## Probable cation-transporting ATPase 13A4 (Atp13a4) in Mus musculus [Q5XF90]

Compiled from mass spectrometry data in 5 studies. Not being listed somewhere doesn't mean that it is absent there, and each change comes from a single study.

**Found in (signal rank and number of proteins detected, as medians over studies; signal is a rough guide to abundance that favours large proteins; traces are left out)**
- sperm  no. 1800 of 4200 (3 studies, 1200 to 2300)
- lung  no. 6100 of 9700 (1 study)

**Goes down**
- sperm from the cauda epididymis of 8-week-old male mice; Tmem232 knockout vs wild type: 1.5x (n=3)